## Major allergen Equ c 1 (Q95182) in Equus caballus

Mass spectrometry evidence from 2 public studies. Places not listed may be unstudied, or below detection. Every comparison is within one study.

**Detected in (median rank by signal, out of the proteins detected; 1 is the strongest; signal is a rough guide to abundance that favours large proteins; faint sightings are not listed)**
• seminal plasma — #180 of 550 (1 study)
• common digital extensor tendon — #590 of 3800 (1 study)
• superficial digital flexor tendon — #840 of 4600 (1 study)
• deep digital flexor tendon — #1300 of 3900 (1 study)